# SEC14 like lipid binding 3 (SEC14L3) in Sus scrofa

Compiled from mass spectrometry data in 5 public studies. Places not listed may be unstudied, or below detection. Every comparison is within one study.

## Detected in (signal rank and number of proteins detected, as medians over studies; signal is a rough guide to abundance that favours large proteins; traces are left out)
  liver — rank 120 of 1900 (1 study)
  lung — rank 340 of 6100 (1 study)
  lung — rank 260 of 920 (1 study)

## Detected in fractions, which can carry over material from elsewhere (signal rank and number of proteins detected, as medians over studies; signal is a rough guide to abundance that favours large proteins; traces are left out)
  liver, microsomes — rank 180 of 1800 (1 study)
  liver, microsomes — rank 280 of 1600 (1 study)